Title: Seed proteins of waxy Sorghum bicolor GJH1 compared with BTx623 at 12 days after anthesis [1-207 of 1242]

Whole developing seeds of the waxy ('rice') sorghum GJH1 were compared with those of the reference cultivar BTx623, both harvested 12 days after flowering. Waxy grain carries a defective Waxy gene encoding granule-bound starch synthase, the enzyme that makes amylose. Proteins were quantified by label-free data-independent acquisition and matched to the BTx623 reference proteome.

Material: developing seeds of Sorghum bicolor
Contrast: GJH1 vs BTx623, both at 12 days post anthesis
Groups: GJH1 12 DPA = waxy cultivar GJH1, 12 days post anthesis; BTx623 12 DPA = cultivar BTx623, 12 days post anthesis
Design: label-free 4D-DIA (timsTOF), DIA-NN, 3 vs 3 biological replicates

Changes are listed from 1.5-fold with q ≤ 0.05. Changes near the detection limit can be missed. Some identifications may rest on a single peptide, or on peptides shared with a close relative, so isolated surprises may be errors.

Of 7153 proteins compared, 555 were higher and 687 lower in “GJH1 12 DPA” than in “BTx623 12 DPA”.

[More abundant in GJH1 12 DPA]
SORBI_3003G082000, Uncharacterized protein | 110×, 3/3 agree
SORBI_3001G438000, SHSP domain-containing protein | 82×, 3/3 agree
SORBI_3006G227100, NAD-dependent epimerase/dehydratase domain-containing protein | 70×, 3/3 agree
SORBI_3004G000700, Fe2OG dioxygenase domain-containing protein | 32×, 3/3 agree
SORBI_3006G254000, flavanone 3-dioxygenase | 25×, 3/3 agree
SORBI_3003G039400, SHSP domain-containing protein | 19×, 3/3 agree
SORBI_3007G088300, Seed maturation protein | 18×, 3/3 agree
SORBI_3003G230900, Flavanone 4-reductase | 17×, 3/3 agree
SORBI_3006G227000, NAD-dependent epimerase/dehydratase domain-containing protein | 12×, 3/3 agree
SORBI_3006G148800, Phenylalanine ammonia-lyase | 11×, 3/3 agree
SORBI_3003G011400, Water stress and hypersensitive response domain-containing protein | 11×, 2/2 agree
SORBI_3001G249600, Glutathione S-transferase | 11×, 3/3 agree
SORBI_3008G030100, Chalcone-flavonone isomerase family protein | 10×, 3/3 agree
SORBI_3001G426000, SHSP domain-containing protein | 9.9×, 3/3 agree
SORBI_3001G431200, Galactose oxidase-like Early set domain-containing protein | 9.1×, 3/3 agree
SORBI_3005G074700, Bifunctional inhibitor/plant lipid transfer protein/seed storage helical domain-containing protein | 9×, 3/3 agree
SORBI_3002G345500, Knottins-like domain-containing protein | 8.9×, 3/3 agree
SORBI_3010G211100, Uncharacterized protein | 8.1×, 3/3 agree
SORBI_3004G220300, Phenylalanine ammonia-lyase | 7.2×, 3/3 agree
SORBI_3001G203100, Uncharacterized protein | 6.6×, 3/3 agree
SORBI_3004G047900, CBS domain-containing protein | 6.4×, 3/3 agree
SORBI_3004G228900, SHSP domain-containing protein | 6.4×, 3/3 agree
SORBI_3007G140700, NADP-dependent glyceraldehyde-3-phosphate dehydrogenase | 6.2×, 3/3 agree
SORBI_3007G154800, Carbonic anhydrase | 6×, 3/3 agree
SORBI_3008G184000, Peptidase A1 domain-containing protein | 5.9×, 3/3 agree
SORBI_3004G092700, SHSP domain-containing protein | 5.1×, 3/3 agree
SORBI_3009G017732, GST N-terminal domain-containing protein | 5×, 3/3 agree
SORBI_3001G144900, Cupin type-1 domain-containing protein | 5×, 3/3 agree
SORBI_3010G070900, Meiosis 5 | 5×, 3/3 agree
SORBI_3002G430500, Phosphoinositide phospholipase C | 4.9×, 3/3 agree
SORBI_3010G222400, BTB domain-containing protein | 4.9×, 3/3 agree
SORBI_3010G261200, Bifunctional inhibitor/plant lipid transfer protein/seed storage helical domain-containing protein | 4.8×, 3/3 agree
SORBI_3008G034300, Uncharacterized protein | 4.8×, 3/3 agree
SORBI_3006G064400, Desiccation-related protein PCC13-62 | 4.7×, 3/3 agree
SORBI_3001G354800, Uncharacterized protein | 4.6×, 3/3 agree
SORBI_3003G244600, chitinase | 4.5×, 3/3 agree
SORBI_3004G335500, Carboxypeptidase | 4.4×, 3/3 agree
SORBI_3003G018800, Uncharacterized protein | 4.3×, 3/3 agree
SORBI_3003G286100, Mitochondrial import receptor subunit TOM7-1 | 4.3×, 3/3 agree
SORBI_3002G271800, HpcH/HpaI aldolase/citrate lyase domain-containing protein | 4.2×, 3/3 agree
SORBI_3002G050400, Bifunctional inhibitor/plant lipid transfer protein/seed storage helical domain-containing protein | 4.1×, 3/3 agree
SORBI_3004G304800, Cytochrome b5 heme-binding domain-containing protein | 4×, 3/3 agree
SORBI_3001G351000, Phospho-2-dehydro-3-deoxyheptonate aldolase | 4×, 3/3 agree
SORBI_3001G091000, SMP domain-containing protein | 3.9×, 3/3 agree
SORBI_3001G454000, Heat shock 70 kDa protein 8 | 3.9×, 3/3 agree
SORBI_3005G138500, Uncharacterized protein | 3.9×, 3/3 agree
SORBI_3007G168100, Uncharacterized protein | 3.9×, 3/3 agree
SORBI_3002G211300, Alanine aminotransferase 2 | 3.8×, 3/3 agree
SORBI_3010G233200, Protein HEAT-STRESS-ASSOCIATED 32 | 3.8×, 3/3 agree
SORBI_3004G024200, Bax inhibitor 1 | 3.7×, 3/3 agree
SORBI_3009G178200, NADH-cytochrome b5 reductase | 3.7×, 3/3 agree
SORBI_3004G158200, RING-type domain-containing protein | 3.7×, 3/3 agree
SORBI_3010G161600, Peroxidase | 3.7×, 3/3 agree
SORBI_3009G201500, Chaperone protein ClpB1 | 3.7×, 3/3 agree
SORBI_3001G531300, GH16 domain-containing protein | 3.7×, 3/3 agree
SORBI_3004G062500, 4-coumarate--CoA ligase | 3.7×, 3/3 agree
SORBI_3001G418600, Uncharacterized protein | 3.7×, 3/3 agree
SORBI_3004G321000, SHSP domain-containing protein | 3.6×, 3/3 agree
SORBI_3005G082700, Enoyl reductase (ER) domain-containing protein | 3.6×, 3/3 agree
SORBI_3006G200000, RRM domain-containing protein | 3.6×, 3/3 agree
SORBI_3002G416900, Peroxidase | 3.5×, 3/3 agree
SORBI_3009G227201, Probable purine permease | 3.5×, 3/3 agree

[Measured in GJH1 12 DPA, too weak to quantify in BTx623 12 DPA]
SORBI_3005G136450, chalcone synthase | 3/3 replicates
SORBI_3008G063800, Bifunctional inhibitor/plant lipid transfer protein/seed storage helical domain-containing protein | 3/3 replicates
SORBI_3002G278800, Uncharacterized protein | 3/3 replicates
SORBI_3003G082500, SHSP domain-containing protein | 3/3 replicates
SORBI_3005G136200, chalcone synthase | 3/3 replicates
SORBI_3004G095500, Cytochrome P450 711A1 | 3/3 replicates
SORBI_3001G327500, Orotidine 5'-phosphate decarboxylase domain-containing protein | 3/3 replicates
SORBI_3001G118600, Uncharacterized protein | 3/3 replicates
SORBI_3008G184500, Peptidase A1 domain-containing protein | 3/3 replicates
SORBI_3002G186500, Mitochondrial pyruvate carrier | 3/3 replicates
SORBI_3003G075901, Uncharacterized protein | 3/3 replicates
SORBI_3004G324900, UVR domain-containing protein | 3/3 replicates
SORBI_3004G280800, Tan1-b | 3/3 replicates
SORBI_3004G263100, SHSP domain-containing protein | 3/3 replicates
SORBI_3006G021100, L-ascorbate peroxidase | 3/3 replicates
SORBI_3003G061200, 5'-nucleotidase | 3/3 replicates
SORBI_3003G062900, Carboxypeptidase | 3/3 replicates
SORBI_3006G010200, Cytochrome P450 | 3/3 replicates
SORBI_3010G010600, Uncharacterized protein | 3/3 replicates
SORBI_3009G042900, Small ribosomal subunit protein mS33 | 3/3 replicates
SORBI_3006G253900, flavanone 3-dioxygenase | 3/3 replicates
SORBI_3002G380800, Chlorophyll a-b binding protein, chloroplastic | 3/3 replicates
SORBI_3006G102800, Major facilitator superfamily (MFS) profile domain-containing protein | 3/3 replicates
SORBI_3001G306000, RING-type E3 ubiquitin transferase | 3/3 replicates
SORBI_3002G041400, Uncharacterized protein | 3/3 replicates
SORBI_3007G003500, Uncharacterized protein | 3/3 replicates
SORBI_3007G152500, Cytochrome P450 | 3/3 replicates
SORBI_3008G039100, SAC domain-containing protein | 3/3 replicates
SORBI_3004G318300, Endoglucanase | 3/3 replicates
SORBI_3001G092600, BI1-like protein | 3/3 replicates
SORBI_3008G017300, non-reducing end alpha-L-arabinofuranosidase | 3/3 replicates
SORBI_3001G447200, Inositol-tetrakisphosphate 1-kinase | 3/3 replicates
SORBI_3001G012000, 4-hydroxyphenylacetaldehyde oxime monooxygenase | 3/3 replicates
SORBI_3010G246600, Xyloglucan endotransglucosylase/hydrolase | 3/3 replicates
SORBI_3009G239800, DUF538 family protein | 3/3 replicates
SORBI_3006G244600, peptidyl-tRNA hydrolase | 3/3 replicates
SORBI_3005G215601, Bowman-Birk serine protease inhibitors family domain-containing protein | 3/3 replicates
SORBI_3004G037000, aspartate--tRNA ligase | 3/3 replicates
SORBI_3002G416100, Uncharacterized protein | 3/3 replicates
SORBI_3003G053400, AB hydrolase-1 domain-containing protein | 3/3 replicates
SORBI_3001G205700, AB hydrolase-1 domain-containing protein | 3/3 replicates
SORBI_3010G060400, Fe2OG dioxygenase domain-containing protein | 3/3 replicates
SORBI_3006G202500, Ubiquinol oxidase | 3/3 replicates

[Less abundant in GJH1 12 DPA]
SORBI_3001G101200, Uncharacterized protein | 23×, 3/3 agree
131L1.8, Starch synthase, chloroplastic/amyloplastic | 21×, 3/3 agree
k2g, Gamma-kafirin | 18×, 3/3 agree
SORBI_3003G385500, Lipoxygenase | 11×, 3/3 agree
SORBI_3007G027200, Glycosyltransferase | 11×, 3/3 agree
SORBI_3007G068500, Tyrosinase copper-binding domain-containing protein | 11×, 2/2 agree
SORBI_3001G374600, Desiccation-related protein PCC13-62 | 8.6×, 3/3 agree
SORBI_3003G385900, Lipoxygenase | 8.5×, 3/3 agree
SORBI_3005G189800, Knottin scorpion toxin-like domain-containing protein | 8.4×, 3/3 agree
SORBI_3001G396900, Uncharacterized protein | 7.8×, 2/2 agree
SORBI_3009G161100, NADP-dependent oxidoreductase domain-containing protein | 7.3×, 2/2 agree
SORBI_3003G088400, Bowman-Birk serine protease inhibitors family domain-containing protein | 7.2×, 3/3 agree
SORBI_3007G170400, Chalcone synthase | 6.7×, 2/2 agree
SORBI_3004G045300, Ribosomal protein L19 | 6.7×, 2/2 agree
SORBI_3005G221200, Knottin scorpion toxin-like domain-containing protein | 6.6×, 3/3 agree
SORBI_3006G010100, Terpene synthase | 6.4×, 3/3 agree
SORBI_3002G211501, Uncharacterized protein | 6.3×, 3/3 agree
SORBI_3008G082300, Knottins-like domain-containing protein | 6.2×, 3/3 agree
SORBI_3003G209800, Chlorophyll a-b binding protein, chloroplastic | 5.6×, 3/3 agree
SORBI_3008G191400, Glucose/Sorbosone dehydrogenase domain-containing protein | 5.4×, 2/2 agree
SORBI_3008G068900, Uncharacterized protein | 5.4×, 3/3 agree
SORBI_3004G190300, Granulins domain-containing protein | 5.4×, 3/3 agree
SORBI_3008G077800, GDSL esterase/lipase | 5.2×, 3/3 agree
SORBI_3009G210700, Bifunctional inhibitor/plant lipid transfer protein/seed storage helical domain-containing protein | 5.1×, 3/3 agree
SORBI_3010G162000, Peroxidase | 4.6×, 3/3 agree
SORBI_3001G015700, GDSL esterase/lipase | 4.4×, 3/3 agree
SORBI_3002G087500, Ribosome-inactivating protein | 4.4×, 3/3 agree
SORBI_3001G516000, chitinase | 4.3×, 3/3 agree
SORBI_3008G021300, FHA domain-containing protein | 4.3×, 3/3 agree
SORBI_3007G040900, Embryo surrounding factor 1 brassicaceae domain-containing protein | 4.3×, 3/3 agree
SORBI_3001G309000, Xyloglucan endotransglucosylase/hydrolase | 4.2×, 3/3 agree
SORBI_3001G084400, Glycosyltransferase | 4.2×, 3/3 agree
SORBI_3001G449700, hydroperoxide dehydratase | 4.2×, 3/3 agree
SORBI_3006G172700, Bifunctional inhibitor/plant lipid transfer protein/seed storage helical domain-containing protein | 4.2×, 3/3 agree
SORBI_3005G058500, Knottin scorpion toxin-like domain-containing protein | 4.1×, 2/2 agree
SORBI_3004G257700, Peptidase A1 domain-containing protein | 4.1×, 3/3 agree
SORBI_3003G415300, Knottins-like domain-containing protein | 4×, 3/3 agree
SORBI_3002G322000, Sugar phosphate transporter domain-containing protein | 4×, 3/3 agree
SORBI_3002G089500, Knottins-like domain-containing protein | 4×, 3/3 agree
SORBI_3005G141500, Secreted protein | 4×, 2/2 agree
SORBI_3002G382100, Bifunctional inhibitor/plant lipid transfer protein/seed storage helical domain-containing protein | 4×, 3/3 agree
SORBI_3002G320700, Protein LHCP TRANSLOCATION DEFECT | 3.9×, 3/3 agree
SORBI_3004G302500, Thylakoid lumenal protein TL20.3, chloroplastic | 3.9×, 3/3 agree
SORBI_3004G309200, Alpha-amylase | 3.9×, 3/3 agree
SORBI_3009G231500, DUF679 domain membrane protein 7 | 3.9×, 3/3 agree
SORBI_3010G008200, Bifunctional inhibitor/plant lipid transfer protein/seed storage helical domain-containing protein | 3.8×, 3/3 agree
SORBI_3006G215400, non-specific serine/threonine protein kinase | 3.8×, 2/2 agree
SORBI_3003G241200, MI domain-containing protein | 3.8×, 2/2 agree
SORBI_3006G181300, Tyrosinase copper-binding domain-containing protein | 3.8×, 3/3 agree
SORBI_3004G171500, BHLH domain-containing protein | 3.7×, 3/3 agree
SORBI_3009G070800, Acid phosphatase | 3.7×, 3/3 agree
SORBI_3004G086200, peptidylprolyl isomerase | 3.7×, 3/3 agree
SORBI_3009G078500, Esterase | 3.7×, 3/3 agree
SORBI_3008G048600, Cystatin domain-containing protein | 3.6×, 2/2 agree
SORBI_3002G162100, Knottin scorpion toxin-like domain-containing protein | 3.6×, 3/3 agree
SORBI_3003G330800, Bifunctional inhibitor/plant lipid transfer protein/seed storage helical domain-containing protein | 3.5×, 2/2 agree
SORBI_3009G034500, MDR-like ABC transporter | 3.5×, 2/2 agree
SORBI_3006G268200, NADPH-protochlorophyllide oxidoreductase | 3.5×, 3/3 agree
SORBI_3010G007600, Pectinesterase inhibitor domain-containing protein | 3.4×, 3/3 agree
SORBI_3004G078600, Lipoxygenase | 3.4×, 3/3 agree
SORBI_3005G022600, Pectinesterase inhibitor domain-containing protein | 3.4×, 3/3 agree

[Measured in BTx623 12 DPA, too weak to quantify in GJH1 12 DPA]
SORBI_3004G054600, hydroxymethylbilane synthase | 3/3 replicates
SORBI_3003G107300, Uncharacterized protein | 3/3 replicates
SORBI_3001G309732, Uncharacterized protein | 3/3 replicates
SORBI_3003G187100, Glutathione S-transferase | 3/3 replicates
SORBI_3001G186401, DUF1618 domain-containing protein | 3/3 replicates
SORBI_3001G048766, Mitochondrial pyruvate carrier | 3/3 replicates
SORBI_3002G078100, PROP1-like PPR domain-containing protein | 3/3 replicates
SORBI_3003G415600, Knottins-like domain-containing protein | 3/3 replicates
SORBI_3002G244600, Ubiquitin-like domain-containing protein | 3/3 replicates
SORBI_3001G354900, Uncharacterized protein | 3/3 replicates
SORBI_3002G288900, DUF1618 domain-containing protein | 3/3 replicates
SORBI_3001G149600, Co-chaperone protein p23 | 3/3 replicates
SORBI_3003G294600, Uncharacterized protein | 3/3 replicates
SORBI_3006G044400, Carboxypeptidase | 3/3 replicates
SORBI_3004G111000, Transcription factor GTE4 | 3/3 replicates
SORBI_3003G345000, non-specific serine/threonine protein kinase | 3/3 replicates
SORBI_3002G093500, Peptidase M20 dimerisation domain-containing protein | 3/3 replicates
SORBI_3001G514300, glutathione transferase | 3/3 replicates
SORBI_3004G104400, FAD-binding PCMH-type domain-containing protein | 3/3 replicates
SORBI_3003G267900, Glycosyltransferase | 3/3 replicates
SORBI_3003G415200, Knottins-like domain-containing protein | 3/3 replicates
SORBI_3010G072000, Probable cinnamyl alcohol dehydrogenase | 3/3 replicates
SORBI_3009G116766, AB hydrolase-1 domain-containing protein | 3/3 replicates
SORBI_3001G475300, ubiquitinyl hydrolase 1 | 3/3 replicates
SORBI_3008G059100, Amino acid transporter transmembrane domain-containing protein | 3/3 replicates
SORBI_3004G343000, RRM domain-containing protein | 3/3 replicates
SORBI_3004G263300, Pentacotripeptide-repeat region of PRORP domain-containing protein | 3/3 replicates
SORBI_3005G122000, Uncharacterized protein | 3/3 replicates
SORBI_3007G027301, Glycosyltransferase | 3/3 replicates
SORBI_3004G168700, Late embryogenesis abundant protein LEA-2 subgroup domain-containing protein | 3/3 replicates
SORBI_3006G007001, Late embryogenesis abundant protein LEA-2 subgroup domain-containing protein | 3/3 replicates
SORBI_3005G025700, RRM domain-containing protein | 3/3 replicates
SORBI_3009G213800, DUF1230 family protein | 3/3 replicates
SORBI_3009G219500, Tropinone reductase-like 3 | 3/3 replicates
SORBI_3006G151100, Uncharacterized protein | 3/3 replicates
SORBI_3002G318600, RRM domain-containing protein | 3/3 replicates
SORBI_3007G220100, RING-type domain-containing protein | 3/3 replicates
SORBI_3007G164200, DUF1618 domain-containing protein | 3/3 replicates
SORBI_3003G136800, Charged multivesicular body protein 7 | 3/3 replicates
SORBI_3010G143100, Secreted protein | 3/3 replicates
Sb0067s002010, Cell wall invertase | 3/3 replicates

Granule-bound starch synthase is much lower in GJH1, consistent with its waxy grain. GJH1 has more phenylpropanoid and flavonoid enzymes (phenylalanine ammonia-lyase, two chalcone synthases, chalcone isomerase, flavanone 3-dioxygenase, flavanone 4-reductase), although a third chalcone synthase is lower, and it has more maturation proteins. The higher maturation proteins suggest GJH1 grain is developmentally ahead at the same day, so part of the difference reflects timing. Because peptides were matched to BTx623 protein sequences, sequence variants in GJH1 can lower the apparent level of some of its proteins, such as gamma-kafirin.